# POPDC2 (popeye domain containing 2) in Sus scrofa

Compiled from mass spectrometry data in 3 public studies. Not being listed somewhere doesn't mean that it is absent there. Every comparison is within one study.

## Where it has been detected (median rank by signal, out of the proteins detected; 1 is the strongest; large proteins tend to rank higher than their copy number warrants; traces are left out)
• heart left ventricle — no. 980 of 3500 (1 study)
• heart — no. 1200 of 2400 (1 study)
• right ventricle — no. 2900 of 5000 (1 study)
• left ventricle — no. 3000 of 5000 (1 study)
• right atrium — no. 3300 of 5200 (1 study)
• left atrium — no. 3300 of 5200 (1 study)